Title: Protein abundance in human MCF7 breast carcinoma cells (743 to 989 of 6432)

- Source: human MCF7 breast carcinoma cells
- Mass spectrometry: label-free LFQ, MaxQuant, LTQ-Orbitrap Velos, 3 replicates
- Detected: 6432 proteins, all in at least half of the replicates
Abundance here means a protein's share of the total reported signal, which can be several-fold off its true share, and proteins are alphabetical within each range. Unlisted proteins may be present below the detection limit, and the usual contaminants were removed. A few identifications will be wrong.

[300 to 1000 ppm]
{"gene": "ABHD11", "protein id": "Q8NFV4", "name": "sn-1-specific diacylglycerol lipase ABHD11"}
{"gene": "ACTR3", "protein id": "P61158", "name": "Actin-related protein 3"}
{"gene": "AIMP1", "protein id": "Q12904", "name": "Aminoacyl tRNA synthase complex-interacting multifunctional protein 1"}
{"gene": "ALG2", "protein id": "Q9H553", "name": "Alpha-1,3/1,6-mannosyltransferase ALG2"}
{"gene": "ANXA2/ANXA2P2", "protein id": "P07355", "name": "Annexin A2"}
{"gene": "APEX1", "protein id": "P27695", "name": "DNA repair nuclease/redox regulator APEX1"}
{"gene": "ARF4", "protein id": "P18085", "name": "ADP-ribosylation factor 4"}
{"gene": "ARF6", "protein id": "P62330", "name": "ADP-ribosylation factor 6"}
{"gene": "ATG3", "protein id": "Q9NT62", "name": "Ubiquitin-like-conjugating enzyme ATG3"}
{"gene": "ATP5PO", "protein id": "P48047", "name": "ATP synthase peripheral stalk subunit OSCP, mitochondrial"}
{"gene": "ATP6V0D1", "protein id": "P61421", "name": "V-type proton ATPase subunit d 1"}
{"gene": "BAG3", "protein id": "O95817", "name": "BAG family molecular chaperone regulator 3"}
{"gene": "BDH1", "protein id": "Q02338", "name": "D-beta-hydroxybutyrate dehydrogenase, mitochondrial"}
{"gene": "CD9", "protein id": "P21926", "name": "CD9 antigen"}
{"gene": "CHORDC1", "protein id": "Q9UHD1", "name": "Cysteine and histidine-rich domain-containing protein 1"}
{"gene": "CKAP5", "protein id": "Q14008", "name": "Cytoskeleton-associated protein 5"}
{"gene": "CLIC3", "protein id": "O95833", "name": "Chloride intracellular channel protein 3"}
{"gene": "CORO1B", "protein id": "Q9BR76", "name": "Coronin-1B"}
{"gene": "CPSF6", "protein id": "Q16630", "name": "Cleavage and polyadenylation specificity factor subunit 6"}
{"gene": "CYB5A", "protein id": "P00167", "name": "Cytochrome b5"}
{"gene": "CYB5B", "protein id": "O43169", "name": "Cytochrome b5 type B"}
{"gene": "DAP3", "protein id": "P51398", "name": "Small ribosomal subunit protein mS29"}
{"gene": "DDT/DDTL", "protein id": "P30046", "name": "D-dopachrome decarboxylase"}
{"gene": "DDX54", "protein id": "Q8TDD1", "name": "ATP-dependent RNA helicase DDX54"}
{"gene": "DIMT1", "protein id": "Q9UNQ2", "name": "Dimethyladenosine transferase"}
{"gene": "DNAJC13", "protein id": "O75165", "name": "DnaJ homolog subfamily C member 13"}
{"gene": "EIF4B", "protein id": "P23588", "name": "Eukaryotic translation initiation factor 4B"}
{"gene": "EMC1", "protein id": "Q8N766", "name": "ER membrane protein complex subunit 1"}
{"gene": "ERH", "protein id": "P84090", "name": "Enhancer of rudimentary homolog"}
{"gene": "FAM91A1", "protein id": "Q658Y4", "name": "Protein FAM91A1"}
{"gene": "FDXR", "protein id": "P22570", "name": "NADPH:adrenodoxin oxidoreductase, mitochondrial"}
{"gene": "GNAS", "protein id": "Q5JWF2", "name": "Guanine nucleotide-binding protein G(s) subunit alpha isoforms XLas"}
{"gene": "GNL1", "protein id": "P36915", "name": "Guanine nucleotide-binding protein-like 1"}
{"gene": "GOLGB1", "protein id": "Q14789", "name": "Golgin subfamily B member 1"}
{"gene": "HDAC2", "protein id": "Q92769", "name": "Histone deacetylase 2"}
{"gene": "HM13", "protein id": "Q8TCT9", "name": "Signal peptide peptidase"}
{"gene": "HNRNPH2", "protein id": "P55795", "name": "Heterogeneous nuclear ribonucleoprotein H2"}
{"gene": "HSPA4L", "protein id": "O95757", "name": "Heat shock 70 kDa protein 4L"}
{"gene": "MAPK3", "protein id": "P27361", "name": "Mitogen-activated protein kinase 3"}
{"gene": "MAPRE1", "protein id": "Q15691", "name": "Microtubule-associated protein RP/EB family member 1"}
{"gene": "MIF", "protein id": "P14174", "name": "Macrophage migration inhibitory factor"}
{"gene": "MSH6", "protein id": "P52701", "name": "DNA mismatch repair protein Msh6"}
{"gene": "NAP1L1", "protein id": "P55209", "name": "Nucleosome assembly protein 1-like 1"}
{"gene": "NDUFA5", "protein id": "Q16718", "name": "NADH dehydrogenase [ubiquinone] 1 alpha subcomplex subunit 5"}
{"gene": "NDUFA8", "protein id": "P51970", "name": "NADH dehydrogenase [ubiquinone] 1 alpha subcomplex subunit 8"}
{"gene": "NDUFS2", "protein id": "O75306", "name": "NADH dehydrogenase [ubiquinone] iron-sulfur protein 2, mitochondrial"}
{"gene": "NIP7", "protein id": "Q9Y221", "name": "60S ribosome subunit biogenesis protein NIP7 homolog"}
{"gene": "NRAS", "protein id": "P01111", "name": "GTPase NRas"}
{"gene": "NUDT21", "protein id": "O43809", "name": "Cleavage and polyadenylation specificity factor subunit 5"}
{"gene": "PFDN6", "protein id": "O15212", "name": "Prefoldin subunit 6"}
{"gene": "PLOD3", "protein id": "O60568", "name": "Multifunctional procollagen lysine hydroxylase and glycosyltransferase LH3"}
{"gene": "PPP3CA", "protein id": "Q08209", "name": "Protein phosphatase 3 catalytic subunit alpha"}
{"gene": "PRDX3", "protein id": "P30048", "name": "Thioredoxin-dependent peroxide reductase, mitochondrial"}
{"gene": "PRMT5", "protein id": "O14744", "name": "Protein arginine N-methyltransferase 5"}
{"gene": "PRPF4", "protein id": "O43172", "name": "U4/U6 small nuclear ribonucleoprotein Prp4"}
{"gene": "PSMB7", "protein id": "Q99436", "name": "Proteasome subunit beta type-7"}
{"gene": "PSME3", "protein id": "P61289", "name": "Proteasome activator complex subunit 3"}
{"gene": "PWP1", "protein id": "Q13610", "name": "Periodic tryptophan protein 1 homolog"}
{"gene": "QSOX2", "protein id": "Q6ZRP7", "name": "Sulfhydryl oxidase 2"}
{"gene": "RBBP4", "protein id": "Q09028", "name": "Histone-binding protein RBBP4"}
{"gene": "RCN1", "protein id": "Q15293", "name": "Reticulocalbin-1"}
{"gene": "RFC3", "protein id": "P40938", "name": "Replication factor C subunit 3"}
{"gene": "RPL11", "protein id": "P62913", "name": "Large ribosomal subunit protein uL5"}
{"gene": "RPL26", "protein id": "P61254", "name": "Large ribosomal subunit protein uL24"}
{"gene": "RPL36", "protein id": "Q9Y3U8", "name": "Large ribosomal subunit protein eL36"}
{"gene": "RPS16", "protein id": "P62249", "name": "Small ribosomal subunit protein uS9"}
{"gene": "RPS27L/RPS27", "protein id": "Q71UM5", "name": "Ribosomal protein eS27-like"}
{"gene": "RRBP1", "protein id": "Q9P2E9", "name": "Ribosome-binding protein 1"}
{"gene": "SAMM50", "protein id": "Q9Y512", "name": "Sorting and assembly machinery component 50 homolog"}
{"gene": "SDHA", "protein id": "P31040", "name": "Succinate dehydrogenase [ubiquinone] flavoprotein subunit, mitochondrial"}
{"gene": "SEC13", "protein id": "P55735", "name": "Protein SEC13 homolog"}
{"gene": "SEC61B", "protein id": "P60468", "name": "Protein transport protein Sec61 subunit beta"}
{"gene": "SEC63", "protein id": "Q9UGP8", "name": "Translocation protein SEC63 homolog"}
{"gene": "SEPTIN2", "protein id": "Q15019", "name": "Septin-2"}
{"gene": "SF3A3", "protein id": "Q12874", "name": "Splicing factor 3A subunit 3"}
{"gene": "TBRG4", "protein id": "Q969Z0", "name": "FAST kinase domain-containing protein 4"}
{"gene": "TDG", "protein id": "Q13569", "name": "G/T mismatch-specific thymine DNA glycosylase"}
{"gene": "THOC2", "protein id": "Q8NI27", "name": "THO complex subunit 2"}
{"gene": "THRAP3", "protein id": "Q9Y2W1", "name": "Thyroid hormone receptor-associated protein 3"}
{"gene": "TIMM44", "protein id": "O43615", "name": "Mitochondrial import inner membrane translocase subunit TIM44"}
{"gene": "TKFC", "protein id": "Q3LXA3", "name": "Triokinase/FMN cyclase"}
{"gene": "TOMM40", "protein id": "O96008", "name": "Mitochondrial import receptor subunit TOM40 homolog"}
{"gene": "UBA6", "protein id": "A0AVT1", "name": "Ubiquitin-like modifier-activating enzyme 6"}
{"gene": "UBR4", "protein id": "Q5T4S7", "name": "E3 ubiquitin-protein ligase UBR4"}
{"gene": "UFL1", "protein id": "O94874", "name": "E3 UFM1-protein ligase 1"}
{"gene": "UHRF1", "protein id": "Q96T88", "name": "E3 ubiquitin-protein ligase UHRF1"}
{"gene": "VDAC1", "protein id": "P21796", "name": "Non-selective voltage-gated ion channel VDAC1"}
{"gene": "YWHAG", "protein id": "P61981", "name": "14-3-3 protein gamma"}

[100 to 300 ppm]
{"symbol": "ACAD9", "accession": "Q9H845", "protein name": "Complex I assembly factor ACAD9, mitochondrial"}
{"symbol": "ACOT7", "accession": "O00154", "protein name": "Cytosolic acyl coenzyme A thioester hydrolase"}
{"symbol": "ADNP", "accession": "Q9H2P0", "protein name": "Activity-dependent neuroprotector homeobox protein"}
{"symbol": "AFG3L2", "accession": "Q9Y4W6", "protein name": "Mitochondrial inner membrane m-AAA protease component AFG3L2"}
{"symbol": "AIFM2", "accession": "Q9BRQ8", "protein name": "Ferroptosis suppressor protein 1"}
{"symbol": "ALDH3A2", "accession": "P51648", "protein name": "Aldehyde dehydrogenase family 3 member A2"}
{"symbol": "ALYREF", "accession": "Q86V81", "protein name": "THO complex subunit 4"}
{"symbol": "ANXA11", "accession": "P50995", "protein name": "Annexin A11"}
{"symbol": "AQR", "accession": "O60306", "protein name": "RNA helicase aquarius"}
{"symbol": "ARL1", "accession": "P40616", "protein name": "ADP-ribosylation factor-like protein 1"}
{"symbol": "ARPC4", "accession": "P59998", "protein name": "Actin-related protein 2/3 complex subunit 4"}
{"symbol": "ATAD3A", "accession": "Q9NVI7", "protein name": "ATPase family AAA domain-containing protein 3A"}
{"symbol": "ATRIP", "accession": "Q8WXE1", "protein name": "ATR-interacting protein"}
{"symbol": "BAG6", "accession": "P46379", "protein name": "Large proline-rich protein BAG6"}
{"symbol": "BCAS2", "accession": "O75934", "protein name": "Pre-mRNA-splicing factor SPF27"}
{"symbol": "BCCIP", "accession": "Q9P287", "protein name": "BRCA2 and CDKN1A-interacting protein"}
{"symbol": "BMS1", "accession": "Q14692", "protein name": "Ribosome biogenesis protein BMS1 homolog"}
{"symbol": "BSG", "accession": "P35613", "protein name": "Basigin"}
{"symbol": "CAPNS1", "accession": "P04632", "protein name": "Calpain small subunit 1"}
{"symbol": "CAPRIN1", "accession": "Q14444", "protein name": "Caprin-1"}
{"symbol": "CARS1", "accession": "P49589", "protein name": "Cysteine--tRNA ligase, cytoplasmic"}
{"symbol": "CBS", "accession": "P35520", "protein name": "Cystathionine beta-synthase"}
{"symbol": "CHCHD3", "accession": "Q9NX63", "protein name": "MICOS complex subunit MIC19"}
{"symbol": "CNOT1", "accession": "A5YKK6", "protein name": "CCR4-NOT transcription complex subunit 1"}
{"symbol": "CPOX", "accession": "P36551", "protein name": "Oxygen-dependent coproporphyrinogen-III oxidase, mitochondrial"}
{"symbol": "CPSF1", "accession": "Q10570", "protein name": "Cleavage and polyadenylation specificity factor subunit 1"}
{"symbol": "CPT1A", "accession": "P50416", "protein name": "Carnitine O-palmitoyltransferase 1, liver isoform"}
{"symbol": "CSNK2A2", "accession": "P19784", "protein name": "Casein kinase II subunit alpha'"}
{"symbol": "CSTF3", "accession": "Q12996", "protein name": "Cleavage stimulation factor subunit 3"}
{"symbol": "CTSA", "accession": "P10619", "protein name": "Lysosomal protective protein"}
{"symbol": "CUL3", "accession": "Q13618", "protein name": "Cullin-3"}
{"symbol": "CYB5R3", "accession": "P00387", "protein name": "NADH-cytochrome b5 reductase 3"}
{"symbol": "CYCS", "accession": "P99999", "protein name": "Cytochrome c"}
{"symbol": "DCTN2", "accession": "Q13561", "protein name": "Dynactin subunit 2"}
{"symbol": "DDX19A", "accession": "Q9NUU7", "protein name": "ATP-dependent RNA helicase DDX19A"}
{"symbol": "DDX23", "accession": "Q9BUQ8", "protein name": "Probable ATP-dependent RNA helicase DDX23"}
{"symbol": "DDX39B", "accession": "Q13838", "protein name": "Spliceosome RNA helicase DDX39B"}
{"symbol": "DDX42", "accession": "Q86XP3", "protein name": "ATP-dependent RNA helicase DDX42"}
{"symbol": "DDX47", "accession": "Q9H0S4", "protein name": "Probable ATP-dependent RNA helicase DDX47"}
{"symbol": "DHX30", "accession": "Q7L2E3", "protein name": "ATP-dependent RNA helicase DHX30"}
{"symbol": "DNM2", "accession": "P50570", "protein name": "Dynamin-2"}
{"symbol": "DNPEP", "accession": "Q9ULA0", "protein name": "Aspartyl aminopeptidase"}
{"symbol": "DUT", "accession": "P33316", "protein name": "Deoxyuridine 5'-triphosphate nucleotidohydrolase, mitochondrial"}
{"symbol": "EIF2S3/EIF2S3B", "accession": "P41091", "protein name": "Eukaryotic translation initiation factor 2 subunit 3"}
{"symbol": "EIF6", "accession": "P56537", "protein name": "Eukaryotic translation initiation factor 6"}
{"symbol": "ENY2", "accession": "Q9NPA8", "protein name": "Transcription and mRNA export factor ENY2"}
{"symbol": "FAM120A", "accession": "Q9NZB2", "protein name": "Constitutive coactivator of PPAR-gamma-like protein 1"}
{"symbol": "FH", "accession": "P07954", "protein name": "Fumarate hydratase, mitochondrial"}
{"symbol": "FLII", "accession": "Q13045", "protein name": "Protein flightless-1 homolog"}
{"symbol": "FUBP1", "accession": "Q96AE4", "protein name": "Far upstream element-binding protein 1"}
{"symbol": "FXR1", "accession": "P51114", "protein name": "RNA-binding protein FXR1"}
{"symbol": "GAA", "accession": "P10253", "protein name": "Lysosomal alpha-glucosidase"}
{"symbol": "GAR1", "accession": "Q9NY12", "protein name": "H/ACA ribonucleoprotein complex subunit 1"}
{"symbol": "GLO1", "accession": "Q04760", "protein name": "Lactoylglutathione lyase"}
{"symbol": "GNL3", "accession": "Q9BVP2", "protein name": "Guanine nucleotide-binding protein-like 3"}
{"symbol": "GRB2", "accession": "P62993", "protein name": "Growth factor receptor-bound protein 2"}
{"symbol": "GTF3C1", "accession": "Q12789", "protein name": "General transcription factor 3C polypeptide 1"}
{"symbol": "HEXB", "accession": "P07686", "protein name": "Beta-hexosaminidase subunit beta"}
{"symbol": "HINT1", "accession": "P49773", "protein name": "Adenosine 5'-monophosphoramidase HINT1"}
{"symbol": "HK2", "accession": "P52789", "protein name": "Hexokinase-2"}
{"symbol": "HNRNPA0", "accession": "Q13151", "protein name": "Heterogeneous nuclear ribonucleoprotein A0"}
{"symbol": "HNRNPD", "accession": "Q14103", "protein name": "Heterogeneous nuclear ribonucleoprotein D0"}
{"symbol": "HSP90AB2P", "accession": "Q58FF8", "protein name": "Putative heat shock protein HSP 90-beta 2"}
{"symbol": "IMPDH1", "accession": "P20839", "protein name": "Inosine-5'-monophosphate dehydrogenase 1"}
{"symbol": "INF2", "accession": "Q27J81", "protein name": "Inverted formin-2"}
{"symbol": "ISYNA1", "accession": "Q9NPH2", "protein name": "Inositol-3-phosphate synthase 1"}
{"symbol": "LETM1", "accession": "O95202", "protein name": "Mitochondrial proton/calcium exchanger protein"}
{"symbol": "LRPAP1", "accession": "P30533", "protein name": "Alpha-2-macroglobulin receptor-associated protein"}
{"symbol": "LXN", "accession": "Q9BS40", "protein name": "Latexin"}
{"symbol": "MACROD1", "accession": "Q9BQ69", "protein name": "ADP-ribose glycohydrolase MACROD1"}
{"symbol": "MAP2K2", "accession": "P36507", "protein name": "Dual specificity mitogen-activated protein kinase kinase 2"}
{"symbol": "MAPK1", "accession": "P28482", "protein name": "Mitogen-activated protein kinase 1"}
{"symbol": "MC1R", "accession": "Q01726", "protein name": "Melanocyte-stimulating hormone receptor"}
{"symbol": "MCCC2", "accession": "Q9HCC0", "protein name": "Methylcrotonoyl-CoA carboxylase beta chain, mitochondrial"}
{"symbol": "MEPCE", "accession": "Q7L2J0", "protein name": "7SK snRNA methylphosphate capping enzyme"}
{"symbol": "METAP1", "accession": "P53582", "protein name": "Methionine aminopeptidase 1"}
{"symbol": "MGMT", "accession": "P16455", "protein name": "Methylated-DNA--protein-cysteine methyltransferase"}
{"symbol": "MRPS5", "accession": "P82675", "protein name": "Small ribosomal subunit protein uS5m"}
{"symbol": "MTHFD1L", "accession": "Q6UB35", "protein name": "Monofunctional C1-tetrahydrofolate synthase, mitochondrial"}
{"symbol": "MYO1D", "accession": "O94832", "protein name": "Unconventional myosin-Id"}
{"symbol": "NCAPD2", "accession": "Q15021", "protein name": "Condensin complex subunit 1"}
{"symbol": "NCKAP1", "accession": "Q9Y2A7", "protein name": "Nck-associated protein 1"}
{"symbol": "NIPSNAP3A", "accession": "Q9UFN0", "protein name": "Protein NipSnap homolog 3A"}
{"symbol": "NLN", "accession": "Q9BYT8", "protein name": "Neurolysin, mitochondrial"}
{"symbol": "NMD3", "accession": "Q96D46", "protein name": "60S ribosomal export protein NMD3"}
{"symbol": "NUP62", "accession": "P37198", "protein name": "Nuclear pore glycoprotein p62"}
{"symbol": "PAPSS1", "accession": "O43252", "protein name": "Bifunctional 3'-phosphoadenosine 5'-phosphosulfate synthase 1"}
{"symbol": "PARD6B", "accession": "Q9BYG5", "protein name": "Partitioning defective 6 homolog beta"}
{"symbol": "PC", "accession": "P11498", "protein name": "Pyruvate carboxylase, mitochondrial"}
{"symbol": "PCNA", "accession": "P12004", "protein name": "Proliferating cell nuclear antigen"}
{"symbol": "PDCD6IP", "accession": "Q8WUM4", "protein name": "Programmed cell death 6-interacting protein"}
{"symbol": "PDIA5", "accession": "Q14554", "protein name": "Protein disulfide-isomerase A5"}
{"symbol": "PDS5B", "accession": "Q9NTI5", "protein name": "Sister chromatid cohesion protein PDS5 homolog B"}
{"symbol": "PES1", "accession": "O00541", "protein name": "Pescadillo homolog"}
{"symbol": "PGAM5", "accession": "Q96HS1", "protein name": "Serine/threonine-protein phosphatase PGAM5, mitochondrial"}
{"symbol": "PLRG1", "accession": "O43660", "protein name": "Pleiotropic regulator 1"}
{"symbol": "PMM2", "accession": "O15305", "protein name": "Phosphomannomutase 2"}
{"symbol": "PMPCB", "accession": "O75439", "protein name": "Mitochondrial-processing peptidase subunit beta"}
{"symbol": "PPP1R12A", "accession": "O14974", "protein name": "Protein phosphatase 1 regulatory subunit 12A"}
{"symbol": "PREP", "accession": "P48147", "protein name": "Prolyl endopeptidase"}
{"symbol": "PRKCI", "accession": "P41743", "protein name": "Protein kinase C iota type"}
{"symbol": "PRPF3", "accession": "O43395", "protein name": "U4/U6 small nuclear ribonucleoprotein Prp3"}
{"symbol": "PRPF6", "accession": "O94906", "protein name": "Pre-mRNA-processing factor 6"}
{"symbol": "PRPS1", "accession": "P60891", "protein name": "Ribose-phosphate pyrophosphokinase 1"}
{"symbol": "PSAT1", "accession": "Q9Y617", "protein name": "Phosphoserine aminotransferase"}
{"symbol": "PSMB1", "accession": "P20618", "protein name": "Proteasome subunit beta type-1"}
{"symbol": "PSMD14", "accession": "O00487", "protein name": "26S proteasome non-ATPase regulatory subunit 14"}
{"symbol": "PSPC1", "accession": "Q8WXF1", "protein name": "Paraspeckle component 1"}
{"symbol": "RAB1B/RAB1C", "accession": "Q9H0U4", "protein name": "Ras-related protein Rab-1B"}
{"symbol": "RAB5C", "accession": "P51148", "protein name": "Ras-related protein Rab-5C"}
{"symbol": "RABGAP1", "accession": "Q9Y3P9", "protein name": "Rab GTPase-activating protein 1"}
{"symbol": "RAC1", "accession": "P63000", "protein name": "Ras-related C3 botulinum toxin substrate 1"}
{"symbol": "RNPS1", "accession": "Q15287", "protein name": "RNA-binding protein with serine-rich domain 1"}
{"symbol": "RPF2", "accession": "Q9H7B2", "protein name": "Ribosome production factor 2 homolog"}
{"symbol": "RPL13", "accession": "P26373", "protein name": "Large ribosomal subunit protein eL13"}
{"symbol": "RPL27A", "accession": "P46776", "protein name": "Large ribosomal subunit protein uL15"}
{"symbol": "RPL28", "accession": "P46779", "protein name": "Large ribosomal subunit protein eL28"}
{"symbol": "RPL32", "accession": "P62910", "protein name": "Large ribosomal subunit protein eL32"}
{"symbol": "RPL7L1", "accession": "Q6DKI1", "protein name": "Ribosomal protein uL30-like"}
{"symbol": "RPS6", "accession": "P62753", "protein name": "Small ribosomal subunit protein eS6"}
{"symbol": "RPS6KA3", "accession": "P51812", "protein name": "Ribosomal protein S6 kinase alpha-3"}
{"symbol": "RPS6KB1", "accession": "P23443", "protein name": "Ribosomal protein S6 kinase beta-1"}
{"symbol": "S100A11", "accession": "P31949", "protein name": "Protein S100-A11"}
{"symbol": "SCFD1", "accession": "Q8WVM8", "protein name": "Sec1 family domain-containing protein 1"}
{"symbol": "SEC16A", "accession": "O15027", "protein name": "Protein transport protein Sec16A"}
{"symbol": "SEC23B", "accession": "Q15437", "protein name": "Protein transport protein Sec23B"}
{"symbol": "SERPINB6", "accession": "P35237", "protein name": "Serpin B6"}
{"symbol": "SHMT1", "accession": "P34896", "protein name": "Serine hydroxymethyltransferase, cytosolic"}
{"symbol": "SLC1A5", "accession": "Q15758", "protein name": "Neutral amino acid transporter B(0)"}
{"symbol": "SLC25A1", "accession": "P53007", "protein name": "Tricarboxylate transport protein, mitochondrial"}
{"symbol": "SMARCC1", "accession": "Q92922", "protein name": "SWI/SNF complex subunit SMARCC1"}
{"symbol": "SMC2", "accession": "O95347", "protein name": "Structural maintenance of chromosomes protein 2"}
{"symbol": "SMS", "accession": "P52788", "protein name": "Spermine synthase"}
{"symbol": "SMU1", "accession": "Q2TAY7", "protein name": "WD40 repeat-containing protein SMU1"}
{"symbol": "SNRPGP15/SNRPG", "accession": "A8MWD9", "protein name": "Putative small nuclear ribonucleoprotein G-like protein 15"}
{"symbol": "SNX2", "accession": "O60749", "protein name": "Sorting nexin-2"}
{"symbol": "SPCS2", "accession": "Q15005", "protein name": "Signal peptidase complex subunit 2"}
{"symbol": "STT3B", "accession": "Q8TCJ2", "protein name": "Dolichyl-diphosphooligosaccharide--protein glycosyltransferase subunit STT3B"}
{"symbol": "SUB1", "accession": "P53999", "protein name": "Activated RNA polymerase II transcriptional coactivator p15"}
{"symbol": "TCERG1", "accession": "O14776", "protein name": "Transcription elongation regulator 1"}
{"symbol": "THOC3", "accession": "Q96J01", "protein name": "THO complex subunit 3"}
{"symbol": "TLN1", "accession": "Q9Y490", "protein name": "Talin-1"}
{"symbol": "TMED5", "accession": "Q9Y3A6", "protein name": "Transmembrane emp24 domain-containing protein 5"}
{"symbol": "TMPO", "accession": "P42166", "protein name": "Lamina-associated polypeptide 2, isoform alpha"}
{"symbol": "TNPO2", "accession": "O14787", "protein name": "Transportin-2"}
{"symbol": "TPD52L1", "accession": "Q16890", "protein name": "Tumor protein D53"}
{"symbol": "TRRAP", "accession": "Q9Y4A5", "protein name": "Transformation/transcription domain-associated protein"}
{"symbol": "TUBGCP2", "accession": "Q9BSJ2", "protein name": "Gamma-tubulin complex component 2"}
{"symbol": "UBA2", "accession": "Q9UBT2", "protein name": "SUMO-activating enzyme subunit 2"}
{"symbol": "UBE2M", "accession": "P61081", "protein name": "NEDD8-conjugating enzyme Ubc12"}
{"symbol": "URB1", "accession": "O60287", "protein name": "Nucleolar pre-ribosomal-associated protein 1"}
{"symbol": "USP32", "accession": "Q8NFA0", "protein name": "Ubiquitin carboxyl-terminal hydrolase 32"}
{"symbol": "USP39", "accession": "Q53GS9", "protein name": "Ubiquitin carboxyl-terminal hydrolase 39"}
{"symbol": "UTP14A", "accession": "Q9BVJ6", "protein name": "U3 small nucleolar RNA-associated protein 14 homolog A"}
{"symbol": "VPS29", "accession": "Q9UBQ0", "protein name": "Vacuolar protein sorting-associated protein 29"}
{"symbol": "VRK1", "accession": "Q99986", "protein name": "Serine/threonine-protein kinase VRK1"}
{"symbol": "WDR18", "accession": "Q9BV38", "protein name": "WD repeat-containing protein 18"}
{"symbol": "WDR77", "accession": "Q9BQA1", "protein name": "Methylosome protein WDR77"}
{"symbol": "ZNF207", "accession": "O43670", "protein name": "BUB3-interacting and GLEBS motif-containing protein ZNF207"}